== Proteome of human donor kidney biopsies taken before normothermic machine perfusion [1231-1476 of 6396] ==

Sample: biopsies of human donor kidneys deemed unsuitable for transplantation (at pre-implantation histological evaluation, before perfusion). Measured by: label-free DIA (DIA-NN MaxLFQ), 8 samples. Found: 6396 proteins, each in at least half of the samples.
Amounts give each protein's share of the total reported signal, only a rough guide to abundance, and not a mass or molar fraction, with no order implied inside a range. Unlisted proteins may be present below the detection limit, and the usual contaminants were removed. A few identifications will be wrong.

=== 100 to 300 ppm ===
Gene	Protein
ABI1	Abl interactor 1
ACADL	Long-chain specific acyl-CoA dehydrogenase, mitochondrial
ACBD3	Golgi resident protein GCP60
ACE2	Angiotensin-converting enzyme 2
ACOT13	Acyl-coenzyme A thioesterase 13
ACOT9	Acyl-coenzyme A thioesterase 9, mitochondrial
ACP2	Lysosomal acid phosphatase
ACSM2A	Acyl-coenzyme A synthetase ACSM2A, mitochondrial
ACTR1B	Beta-centractin
ADAR	Double-stranded RNA-specific adenosine deaminase
AGPAT5	1-acyl-sn-glycerol-3-phosphate acyltransferase epsilon
AIMP1	Aminoacyl tRNA synthase complex-interacting multifunctional protein 1
ALAD	Delta-aminolevulinic acid dehydratase
ALCAM	CD166 antigen
ALDH18A1	Delta-1-pyrroline-5-carboxylate synthase
AMN	Protein amnionless
AP1B1	AP-1 complex subunit beta-1
AP3D1	AP-3 complex subunit delta-1
ARG2	Arginase-2, mitochondrial
ASPA	Aspartoacylase
ATG2B	Autophagy-related protein 2 homolog B
BABAM2	BRISC and BRCA1-A complex member 2
BANF1	Barrier-to-autointegration factor
BAX	Apoptosis regulator BAX
BCL2L2	Bcl-2-like protein 2
BCS1L	Mitochondrial chaperone BCS1
BDH2	Dehydrogenase/reductase SDR family member 6
BPNT1	3'(2'),5'-bisphosphate nucleotidase 1
BUB3	Mitotic checkpoint protein BUB3
CAVIN2	Caveolae-associated protein 2
CBR4	3-oxoacyl-[acyl-carrier-protein] reductase
CCDC22	Coiled-coil domain-containing protein 22
CCT6A	T-complex protein 1 subunit zeta
CD163	Scavenger receptor cysteine-rich type 1 protein M130
CDH6	Cadherin-6
CDK5RAP3	CDK5 regulatory subunit-associated protein 3
CKMT1A	Creatine kinase U-type, mitochondrial
CLIC5	Chloride intracellular channel protein 5
CLPTM1L	Lipid scramblase CLPTM1L
CNN3	Calponin-3
COL7A1	Collagen alpha-1(VII) chain
COQ9	Ubiquinone biosynthesis protein COQ9, mitochondrial
CP	Ceruloplasmin
CPPED1	Serine/threonine-protein phosphatase CPPED1
CSE1L	Exportin-2
CTH	Cystathionine gamma-lyase
CYFIP1	Cytoplasmic FMR1-interacting protein 1
CYP4A11	Cytochrome P450 4A11
DBI	Acyl-CoA-binding protein
DDX42	ATP-dependent RNA helicase DDX42
DDX6	Probable ATP-dependent RNA helicase DDX6
DEK	Protein DEK
DNAJC11	DnaJ homolog subfamily C member 11
DNM2	Dynamin-2
DOCK1	Dedicator of cytokinesis protein 1
DPP3	Dipeptidyl peptidase 3
DSP	Desmoplakin
DUSP23	Dual specificity protein phosphatase 23
DUSP3	Dual specificity protein phosphatase 3
DYSF	Dysferlin
EHBP1L1	EH domain-binding protein 1-like protein 1
EIF3A	Eukaryotic translation initiation factor 3 subunit A
EIF3C	Eukaryotic translation initiation factor 3 subunit C
EIF3G	Eukaryotic translation initiation factor 3 subunit G
EIF3I	Eukaryotic translation initiation factor 3 subunit I
EIF4G1	Eukaryotic translation initiation factor 4 gamma 1
EIF5A	Eukaryotic translation initiation factor 5A-1
ELMOD2	ELMO domain-containing protein 2
EMC1	ER membrane protein complex subunit 1
EML2	Echinoderm microtubule-associated protein-like 2
ENDOD1	Endonuclease domain-containing 1 protein
EPB41L1	Band 4.1-like protein 1
EPB41L2	Band 4.1-like protein 2
ERGIC1	Endoplasmic reticulum-Golgi intermediate compartment protein 1
ETF1	Eukaryotic peptide chain release factor subunit 1
ETHE1	Persulfide dioxygenase ETHE1, mitochondrial
EXOC4	Exocyst complex component 4
FAHD2A	Oxaloacetate tautomerase FAHD2A, mitochondrial
FARSA	Phenylalanine--tRNA ligase alpha subunit
FBL	rRNA 2'-O-methyltransferase fibrillarin
FKBP5	Peptidyl-prolyl cis-trans isomerase FKBP5
FKBP9	Peptidyl-prolyl cis-trans isomerase FKBP9
FMO5	Flavin-containing monooxygenase 5
FMR1	Fragile X messenger ribonucleoprotein 1
FN3K	Fructosamine-3-kinase
FUCA1	Tissue alpha-L-fucosidase
GAB1	GRB2-associated-binding protein 1
GALNT2	Polypeptide N-acetylgalactosaminyltransferase 2
GC	Vitamin D-binding protein
GFUS	GDP-L-fucose synthase
GIPC2	PDZ domain-containing protein GIPC2
GLG1	Golgi apparatus protein 1
GNA13	Guanine nucleotide-binding protein subunit alpha-13
GPD2	Glycerol-3-phosphate dehydrogenase, mitochondrial
GSDMD	Gasdermin-D
GSTM3	Glutathione S-transferase Mu 3
HARS1	Histidine--tRNA ligase, cytoplasmic
HMOX2	Heme oxygenase 2
HNRNPH3	Heterogeneous nuclear ribonucleoprotein H3
HPX	Hemopexin
HUWE1	E3 ubiquitin-protein ligase HUWE1
IDH3B	Isocitrate dehydrogenase [NAD] subunit beta, mitochondrial
IGHM	Immunoglobulin heavy constant mu
ILF2	Interleukin enhancer-binding factor 2
ILK	Scaffold protein ILK
ITGA3	Integrin alpha-3
ITGA6	Integrin alpha-6
KBTBD11	Kelch repeat and BTB domain-containing protein 11
KIAA1217	Sickle tail protein homolog
L3HYPDH	Trans-3-hydroxy-L-proline dehydratase
LACTB2	Endoribonuclease LACTB2
LAMA2	Laminin subunit alpha-2
LAMP1	Lysosome-associated membrane glycoprotein 1
LARS1	Leucine--tRNA ligase, cytoplasmic
LBP	Lipopolysaccharide-binding protein
LEMD2	LEM domain-containing protein 2
LLGL2	LLGL scribble cell polarity complex component 2
LRBA	Lipopolysaccharide-responsive and beige-like anchor protein
LRPAP1	Alpha-2-macroglobulin receptor-associated protein
LRRC47	Leucine-rich repeat-containing protein 47
LRRC59	Leucine-rich repeat-containing protein 59
MAGOH	Protein mago nashi homolog
MAP2	Microtubule-associated protein 2
MAP4K4	Mitogen-activated protein kinase kinase kinase kinase 4
MATN2	Matrilin-2
MECP2	Methyl-CpG-binding protein 2
MGST3	Glutathione S-transferase 3, mitochondrial
MPRIP	Myosin phosphatase Rho-interacting protein
MPST	3-mercaptopyruvate sulfurtransferase
MRPL20	Large ribosomal subunit protein bL20m
MRPL37	Large ribosomal subunit protein mL37
MRPL38	Large ribosomal subunit protein mL38
MRPL45	Large ribosomal subunit protein mL45
MRPS23	Small ribosomal subunit protein mS23
MT-CO3	Cytochrome c oxidase subunit 3
MTM1	Myotubularin
MYADM	Myeloid-associated differentiation marker
MYH14	Myosin-14
MYO1D	Unconventional myosin-Id
MYO5B	Unconventional myosin-Vb
NAMPT	Nicotinamide phosphoribosyltransferase
NDRG1	Protein NDRG1
NDUFA3	NADH dehydrogenase [ubiquinone] 1 alpha subcomplex subunit 3
NDUFAF3	NADH dehydrogenase [ubiquinone] 1 alpha subcomplex assembly factor 3
NDUFB7	NADH dehydrogenase [ubiquinone] 1 beta subcomplex subunit 7
NIBAN2	Protein Niban 2
NIT1	Deaminated glutathione amidase
NRP1	Neuropilin-1
NSF	Vesicle-fusing ATPase
NUMA1	Nuclear mitotic apparatus protein 1
OSBP	Oxysterol-binding protein 1
PACS1	Phosphofurin acidic cluster sorting protein 1
PALM2AKAP2	PALM2-AKAP2 fusion protein
PALM3	Paralemmin-3
PANK4	4'-phosphopantetheine phosphatase
PAPSS2	Bifunctional 3'-phosphoadenosine 5'-phosphosulfate synthase 2
PCBD2	Pterin-4-alpha-carbinolamine dehydratase 2
PCNA	Proliferating cell nuclear antigen
PDPR	Pyruvate dehydrogenase phosphatase regulatory subunit, mitochondrial
PFKP	ATP-dependent 6-phosphofructokinase, platelet type
PGAM5	Serine/threonine-protein phosphatase PGAM5, mitochondrial
PGM2	Phosphopentomutase
PGM5	Phosphoglucomutase-like protein 5
PGRMC2	Membrane-associated progesterone receptor component 2
PHYHD1	Phytanoyl-CoA dioxygenase domain-containing protein 1
PLAA	Phospholipase A-2-activating protein
PMPCA	Mitochondrial-processing peptidase subunit alpha
PNPLA6	Patatin-like phospholipase domain-containing protein 6
PNPT1	Polyribonucleotide nucleotidyltransferase 1, mitochondrial
PRKAR2A	cAMP-dependent protein kinase type II-alpha regulatory subunit
PSMA4	Proteasome subunit alpha type-4
PSMB4	Proteasome subunit beta type-4
PSMD14	26S proteasome non-ATPase regulatory subunit 14
PSMD7	26S proteasome non-ATPase regulatory subunit 7
PSME2	Proteasome activator complex subunit 2
PSPC1	Paraspeckle component 1
PTER	N-acetyltaurine hydrolase
PTGES2	Prostaglandin E synthase 2
PTPA	Serine/threonine-protein phosphatase 2A activator
PTPN11	Tyrosine-protein phosphatase non-receptor type 11
RABGGTB	Geranylgeranyl transferase type-2 subunit beta
RAC1	Ras-related C3 botulinum toxin substrate 1
RAD23A	UV excision repair protein RAD23 homolog A
RAD50	DNA repair protein RAD50
RANBP1	Ran-specific GTPase-activating protein
RBBP7	Histone-binding protein RBBP7
RBM14	RNA-binding protein 14
RBP4	Retinol-binding protein 4
RMDN1	Regulator of microtubule dynamics protein 1
RPL19	Large ribosomal subunit protein eL19
RPL23	Large ribosomal subunit protein uL14
RPL27A	Large ribosomal subunit protein uL15
RPS10	Small ribosomal subunit protein eS10
RPS20	Small ribosomal subunit protein uS10
RSL1D1	Ribosomal L1 domain-containing protein 1
RTRAF	RNA transcription, translation and transport factor protein
SCPEP1	Retinoid-inducible serine carboxypeptidase
SCRIB	Protein scribble homolog
SEC16A	Protein transport protein Sec16A
SEC24C	Protein transport protein Sec24C
SERPINB6	Serpin B6
SERPINF1	Pigment epithelium-derived factor
SETD3	Actin-histidine N-methyltransferase
SH3GL2	Endophilin-A1
SH3GLB1	Endophilin-B1
SHPK	Sedoheptulokinase
SLC12A1	Solute carrier family 12 member 1
SLC25A12	Electrogenic aspartate/glutamate antiporter SLC25A12, mitochondrial
SLC4A1	Band 3 anion transport protein
SORT1	Sortilin
SPCS3	Signal peptidase complex subunit 3
SPRYD4	SPRY domain-containing protein 4
SRM	Spermidine synthase
SRSF9	Serine/arginine-rich splicing factor 9
STEAP4	Metalloreductase STEAP4
SUGT1	Protein SGT1 homolog
SUMF2	Inactive C-alpha-formylglycine-generating enzyme 2
SYNE2	Nesprin-2
TARS1	Threonine--tRNA ligase 1, cytoplasmic
TBK1	Serine/threonine-protein kinase TBK1
TEP1	Telomerase protein component 1
THRAP3	Thyroid hormone receptor-associated protein 3
TJP1	Tight junction protein 1
TMEM205	Transmembrane protein 205
TMEM33	Transmembrane protein 33
TMEM43	Transmembrane protein 43
TMX4	Thioredoxin-related transmembrane protein 4
TNPO1	Transportin-1
TOM1	Target of Myb1 membrane trafficking protein
TOM1L1	TOM1-like protein 1
TOM1L2	TOM1-like protein 2
TOR1AIP1	Torsin-1A-interacting protein 1
TPMT	Thiopurine S-methyltransferase
TRAPPC9	Trafficking protein particle complex subunit 9
TRIM25	E3 ubiquitin/ISG15 ligase TRIM25
TUBA1C	Tubulin alpha-1C chain
TXNL1	Thioredoxin-like protein 1
UBE2V2	Ubiquitin-conjugating enzyme E2 variant 2
UBR4	E3 ubiquitin-protein ligase UBR4
UPB1	Beta-ureidopropionase
VPS33A	Vacuolar protein sorting-associated protein 33A
VPS35L	VPS35 endosomal protein-sorting factor-like
VTA1	Vacuolar protein sorting-associated protein VTA1 homolog
VWA1	von Willebrand factor A domain-containing protein 1
VWA8	von Willebrand factor A domain-containing protein 8
WARS1	Tryptophan--tRNA ligase, cytoplasmic